Exomeres compared with extracellular vesicles from human DiFi colorectal cancer cells in a 3D bioreactor

DiFi colorectal cancer cells were grown at high density in a hollow-fibre bioreactor, and their conditioned medium was separated by differential ultracentrifugation. The comparison is between the exomere fraction of small non-vesicular nanoparticles and the extracellular vesicle pellet.

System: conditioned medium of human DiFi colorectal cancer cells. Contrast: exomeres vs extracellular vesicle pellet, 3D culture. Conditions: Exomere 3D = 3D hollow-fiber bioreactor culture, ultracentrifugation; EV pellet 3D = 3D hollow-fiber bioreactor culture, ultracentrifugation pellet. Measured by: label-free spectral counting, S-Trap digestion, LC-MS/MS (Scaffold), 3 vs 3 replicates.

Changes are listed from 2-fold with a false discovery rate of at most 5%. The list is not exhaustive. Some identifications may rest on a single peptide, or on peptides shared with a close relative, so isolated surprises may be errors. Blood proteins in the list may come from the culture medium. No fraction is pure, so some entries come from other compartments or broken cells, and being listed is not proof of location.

Of 2883 proteins compared, 160 were higher and 232 lower in “Exomere 3D” than in “EV pellet 3D”.

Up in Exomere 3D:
TNC; 27×, q=0.03
CD109; 26×, q=0.01
ATRN; 21×, q=0.01
LRP1; 18×, q=0.002
MANBA; 17×, q=0.02
NRDC; 16×, q=0.01
ERAP1; 14×, q=0.004
EXT2; 14×, q=0.01
HGD; 14×, q=0.02
GALNS; 13×, q=0.05
TMEM132A; 13×, q=0.01
LNPEP; 13×, q=0.005
NRP1; 12×, q=0.01
ERAP2; 12×, q=0.01
LAMA5; 12×, q=0.002
SEMA4D; 12×, q=0.03
LRP4; 12×, q=0.003
ACOT9; 11×, q=0.008
FAH; 10×, q=0.03
LAMB1; 10×, q=0.005
LY75; 9.9×, q=0.009
LAMC1; 9.4×, q=0.002
SGSH; 9.3×, q=0.02
NIF3L1; 8.2×, q=0.004
NT5C2; 8.1×, q=0.01
DTD1; 8.1×, q=0.03
PURA; 7.7×, q=0.03
FRAS1; 7.5×, q=0.01
FN1; 7×, q=0.006
TSNAX; 7×, q=0.006
TXNRD2; 6.9×, q=0.01
BLMH; 6.7×, q=0.005
ECH1; 6.5×, q=0.002
LAMA3; 6.5×, q=0.002
ACOX1; 6.1×, q=0.02
MAN2B1; 6×, q=0.004
UGP2; 6×, q=0.002
SEMA6A; 6×, q=0.02
PFDN6; 5.9×, q=0.02
XPNPEP1; 5.7×, q=0.02
PLCB3; 5.5×, q=0.01
GDA; 5.3×, q=0.01
PSMA6; 5.1×, q=0.003
GNPDA1; 5.1×, q=0.005
SSB; 5×, q=0.01
GPI; 5×, q=0.005
ALDOA; 5×, q=0.002
PURB; 5×, q=0.03
GCLC; 5×, q=0.02
FCGBP; 4.9×, q=0.01
CST3; 4.8×, q=0.01
IDE; 4.7×, q=0.01
DPP7; 4.7×, q=0.04
AGMAT; 4.6×, q=0.02
ME1; 4.6×, q=0.004
UGGT1; 4.5×, q=0.005
AMPD2; 4.5×, q=0.04
CTSB; 4.4×, q=0.02
PLOD2; 4.3×, q=0.02
PSMB9; 4.3×, q=0.02
DPP4; 4.3×, q=0.02
PABPC1; 4.2×, q=0.02
TSN; 4.1×, q=0.01
GUSB; 4.1×, q=0.008
TKT; 4.1×, q=0.003
ALAD; 4.1×, q=0.01
GLUD1; 4.1×, q=0.004
HEXA; 4.1×, q=0.01
PSMB6; 4.1×, q=0.005
FH; 4×, q=0.008
CAT; 4×, q=0.01
APEH; 3.9×, q=0.005
FUCA1; 3.9×, q=0.02
PSMB7; 3.8×, q=0.02
PFAS; 3.8×, q=0.009
HEPH; 3.7×, q=0.01
PSMA5; 3.7×, q=0.009
SMOC1; 3.6×, q=0.02
PSMB10; 3.6×, q=0.03
LAMC2; 3.6×, q=0.01
TINAGL1; 3.6×, q=0.007
PSMA3; 3.6×, q=0.01
PSMB8; 3.6×, q=0.009
GMPR2; 3.5×, q=0.03
YARS1; 3.5×, q=0.05
CARS1; 3.5×, q=0.02
PRDX4; 3.4×, q=0.006
NAGLU; 3.4×, q=0.01
CAP1; 3.4×, q=0.009
PLBD1; 3.3×, q=0.03
PSMB1; 3.3×, q=0.02
PSMA2; 3.3×, q=0.005
CTSC; 3.3×, q=0.005
THBS1; 3.3×, q=0.009
TXNRD1; 3.2×, q=0.006
ACTN1; 3.2×, q=0.01
HSPG2; 3.2×, q=0.002
NIPSNAP3A; 3.2×, q=0.02
PSMA4; 3.2×, q=0.01
GPHN; 3.2×, q=0.05
GLUL; 3.2×, q=0.01
ARPC2; 3.2×, q=0.03
HEXB; 3.2×, q=0.01
DLD; 3.1×, q=0.01
CLSTN3; 3.1×, q=0.01
GOT2; 3.1×, q=0.01
PSMB2; 3.1×, q=0.03
PSMA1; 3.1×, q=0.009
ACTN4; 3.1×, q=0.01
LAMB3; 3×, q=0.02
PSMB4; 3×, q=0.01
PSMB3; 2.9×, q=0.01
PSME3; 2.9×, q=0.04
VCL; 2.9×, q=0.02
GSR; 2.9×, q=0.01
PSMA7; 2.8×, q=0.006
PSMB5; 2.8×, q=0.01
AOC1; 2.8×, q=0.005
CLSTN1; 2.7×, q=0.01
SOD2; 2.7×, q=0.04
ILF3; 2.7×, q=0.01
CS; 2.7×, q=0.05
PAICS; 2.6×, q=0.01
CTSA; 2.6×, q=0.03
ST14; 2.6×, q=0.04
PNP; 2.6×, q=0.01
ALDOC; 2.5×, q=0.008
NME2; 2.5×, q=0.009
NME1; 2.5×, q=0.01
AGRN; 2.5×, q=0.008
TGFBI; 2.4×, q=0.005
HUWE1; 2.3×, q=0.006
DDB1; 2.3×, q=0.02
ERO1A; 2.3×, q=0.04
HMGB1; 2.3×, q=0.03
TFRC; 2.2×, q=0.04
GGH; 2.2×, q=0.02
XRCC6; 2.1×, q=0.01
PYGL; 2.1×, q=0.02
APP; 2.1×, q=0.04
XRCC5; 2.1×, q=0.01
IQGAP1; 2.1×, q=0.01
LDHB; 2×, q=0.01
NPEPPS; 2×, q=0.02

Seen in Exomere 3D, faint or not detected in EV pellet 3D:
SORL1; 3/3 replicates
GNPDA2; 3/3 replicates
MAN2A1; 3/3 replicates
PABPC4; 3/3 replicates
H6PD; 3/3 replicates
NID1; 3/3 replicates
EXT1; 3/3 replicates
SEMA5A; 3/3 replicates
XRN2; 3/3 replicates
OSBP; 3/3 replicates
COCH; 3/3 replicates
CTH; 3/3 replicates
TRMT61A; 3/3 replicates
SEMA4G; 3/3 replicates
OGDH; 3/3 replicates
DNASE1; 3/3 replicates

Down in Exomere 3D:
ATP1A1; 37×, q=0.006
PRKDC; 34×, q=0.003
PROM1; 27×, q=0.006
DDX1; 25×, q=0.005
LARS1; 21×, q=0.02
ANXA2; 21×, q=0.02
RPL3; 18×, q=0.002
ATP6V1B2; 16×, q=0.02
ITGB1; 14×, q=0.004
RPL7; 12×, q=0.009
PTGFRN; 12×, q=0.02
RPL18; 12×, q=0.01
HNRNPL; 12×, q=0.01
NCKAP1; 12×, q=0.005
USP24; 11×, q=0.01
AP2M1; 10×, q=0.02
USP9X; 10×, q=0.03
DERA; 10×, q=0.02
ATP5F1B; 9.3×, q=0.02
ACTL6A; 9.3×, q=0.02
AK1; 8.7×, q=0.03
EIF2S2; 8.7×, q=0.03
AP2A2; 8.6×, q=0.01
UBR4; 8.5×, q=0.005
ETHE1; 8.3×, q=0.03
MATR3; 8.1×, q=0.01
MFGE8; 8.1×, q=0.02
ABCE1; 7.9×, q=0.01
NSF; 7.9×, q=0.03
DDX3X; 7.7×, q=0.02
COPB2; 7.6×, q=0.006
BROX; 7.5×, q=0.04
RANGAP1; 7.5×, q=0.04
POLR2B; 7.5×, q=0.04
ADK; 7.2×, q=0.01
RPL15; 7.1×, q=0.02
MPST; 7.1×, q=0.05
FARSA; 7×, q=0.02
DDX17; 6.9×, q=0.01
DNM2; 6.9×, q=0.02
CLTC; 6.8×, q=0.002
CD151; 6.7×, q=0.05
SLC1A5; 6.7×, q=0.01
RPL23A; 6.6×, q=0.02
XPOT; 6.6×, q=0.02
IMPDH2; 6.6×, q=0.01
CTPS1; 6.5×, q=0.02
CLUH; 6.5×, q=0.02
ALDH1B1; 6.5×, q=0.02
PCK2; 6.5×, q=0.02
PRPSAP1; 6.4×, q=0.03
RPS13; 6.4×, q=0.02
AIMP2; 6.4×, q=0.02
RPL17; 6.4×, q=0.01
ITGB4; 6.2×, q=0.005
MYO1B; 6.2×, q=0.02
GALK1; 6.1×, q=0.03
DYNC1I2; 6.1×, q=0.02
RPS6KA3; 6×, q=0.03
RPS10; 6×, q=0.02
RPS11; 5.9×, q=0.03
RPS24; 5.9×, q=0.03
GMPS; 5.7×, q=0.01
FARSB; 5.5×, q=0.04
CAD; 5.5×, q=0.01
DSP; 5.4×, q=0.02
MVP; 5.4×, q=0.004
RPS8; 5.3×, q=0.02
RPL27; 5.3×, q=0.02
GPX2; 5.3×, q=0.02
GYS1; 5.2×, q=0.02
IGSF8; 5.1×, q=0.01
NBEAL2; 5.1×, q=0.03
COPA; 5×, q=0.006
MYH14; 4.9×, q=0.002
SCFD1; 4.9×, q=0.04
EIF5B; 4.9×, q=0.03
HNRNPU; 4.9×, q=0.01
SLC3A2; 4.8×, q=0.02
MUC13; 4.5×, q=0.01
CYFIP1; 4.5×, q=0.01
SDCBP; 4.5×, q=0.02
RPS19; 4.5×, q=0.05
NAPA; 4.3×, q=0.05
MARS1; 4.3×, q=0.02
MTHFD1; 4.3×, q=0.008
RPL10; 4.2×, q=0.02
FABP1; 4.1×, q=0.04
HNRNPUL2; 4.1×, q=0.02
COPB1; 3.9×, q=0.02
PFN1; 3.9×, q=0.05
RPL5; 3.9×, q=0.02
H1-5; 3.9×, q=0.05
RPL9; 3.9×, q=0.03
SHMT2; 3.8×, q=0.04
OPLAH; 3.8×, q=0.02
SF3B1; 3.8×, q=0.03
DYNC1H1; 3.7×, q=0.01
PSMC5; 3.7×, q=0.03
CCT5; 3.6×, q=0.009
MME; 3.6×, q=0.01
AGR2; 3.5×, q=0.05
ECPAS; 3.5×, q=0.03
HSPD1; 3.5×, q=0.002
APRT; 3.5×, q=0.03
RPS4X; 3.5×, q=0.01
ALDH16A1; 3.4×, q=0.02
PSMC3; 3.3×, q=0.03
HNRNPK; 3.3×, q=0.04
CCT6A; 3.3×, q=0.01
RPS14; 3.2×, q=0.04
GAPDH; 3.2×, q=0.003
GCN1; 3.1×, q=0.01
ITGA6; 3.1×, q=0.01
CCT2; 3×, q=0.01
CTPS2; 2.9×, q=0.05
CCT4; 2.9×, q=0.02
IARS1; 2.9×, q=0.01
COPG1; 2.9×, q=0.03
SNRNP200; 2.9×, q=0.03
COMT; 2.8×, q=0.05
TNPO1; 2.8×, q=0.03
CCT3; 2.8×, q=0.01
NAPRT; 2.7×, q=0.02
RPS3A; 2.7×, q=0.02
CCT7; 2.7×, q=0.01
DHX9; 2.5×, q=0.02
CCT8; 2.5×, q=0.02
AP2B1; 2.4×, q=0.04
POTEE; 2.4×, q=0.01
RPS2; 2.4×, q=0.05
CTNNB1; 2.3×, q=0.05
MTAP; 2.2×, q=0.05
FASN; 2.1×, q=0.01

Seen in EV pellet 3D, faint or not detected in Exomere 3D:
PARP4; 3/3 replicates
RPL4; 3/3 replicates
RPL7A; 3/3 replicates
RNF213; 3/3 replicates
SLC12A2; 3/3 replicates
RPL6; 3/3 replicates
AP2A1; 3/3 replicates
RPS6; 3/3 replicates
HNRNPA2B1; 3/3 replicates
RPL8; 3/3 replicates
PLAA; 3/3 replicates
MYO6; 3/3 replicates
RTCB; 3/3 replicates
PFKM; 3/3 replicates
MYL9; 3/3 replicates
ACTR1B; 3/3 replicates
ADAM10; 3/3 replicates
RPL13; 3/3 replicates
TAGLN2; 3/3 replicates
EHD4; 3/3 replicates
RPL18A; 3/3 replicates
RPL14; 3/3 replicates
SLC44A1; 3/3 replicates
ITGAV; 3/3 replicates
NT5E; 3/3 replicates
ANXA4; 3/3 replicates
LSR; 3/3 replicates
CLTA; 3/3 replicates
GPA33; 3/3 replicates
RPS6KA1; 3/3 replicates
ARRDC1; 3/3 replicates
DNAJA1; 3/3 replicates
NAXD; 3/3 replicates
CTBP2; 3/3 replicates
MCM4; 3/3 replicates
RPL24; 3/3 replicates
ARF6; 3/3 replicates
CTBP1; 3/3 replicates
XPO4; 3/3 replicates
RPL13A; 3/3 replicates
HNRNPA1; 3/3 replicates
RPL21; 3/3 replicates
ANXA3; 3/3 replicates
ACAA1; 3/3 replicates
TMOD3; 3/3 replicates
GRB2; 3/3 replicates
ECHDC1; 3/3 replicates
ADGRE5; 3/3 replicates
RPL32; 3/3 replicates
SLC16A1; 3/3 replicates
BSG; 3/3 replicates
DDX39A; 3/3 replicates
RPL35; 3/3 replicates
CAPN5; 3/3 replicates
DDX5; 3/3 replicates
NIT1; 3/3 replicates
GNB2; 3/3 replicates
PYCR3; 3/3 replicates
RPL27A; 3/3 replicates
PRPSAP2; 3/3 replicates
U2AF2; 3/3 replicates
DYNC1LI2; 3/3 replicates
NAT10; 3/3 replicates
MCM2; 3/3 replicates
CLDN1; 3/3 replicates
FRYL; 3/3 replicates
SRSF7; 3/3 replicates
RPL36; 3/3 replicates
GNB1; 3/3 replicates
RECQL; 3/3 replicates
ARL1; 3/3 replicates
GPX1; 3/3 replicates
AP2S1; 3/3 replicates
ABHD14B; 3/3 replicates
TJP2; 3/3 replicates
RAB35; 3/3 replicates
EXOC4; 3/3 replicates
GMPPA; 3/3 replicates
PDS5B; 3/3 replicates
CLDN7; 3/3 replicates
MYO18A; 3/3 replicates
GNAS; 3/3 replicates
RTRAF; 3/3 replicates
NT5C; 3/3 replicates
ATP6V1H; 3/3 replicates
KCMF1; 3/3 replicates
RPL36AL; 3/3 replicates
SERBP1; 3/3 replicates
MYO1C; 3/3 replicates
AP3B1; 3/3 replicates
ATP1B3; 3/3 replicates
ATP1B1; 3/3 replicates
ACACA; 3/3 replicates
YES1; 3/3 replicates
SRPK1; 3/3 replicates
FARP1; 3/3 replicates
TRIP13; 3/3 replicates
IST1; 3/3 replicates

Exomeres from bioreactor medium are enriched in extracellular matrix proteins (tenascin, fibronectin, laminins, nidogen-1) and in lysosomal enzymes such as beta-mannosidase and the sulfatases GALNS and SGSH. They also carry several membrane aminopeptidases, such as ERAP1, ERAP2 and LNPEP. Ribosomal proteins, integrin beta-1, prominin-1, PTGFRN and lactadherin are lower or not detected, consistent with fewer vesicles and ribonucleoprotein particles.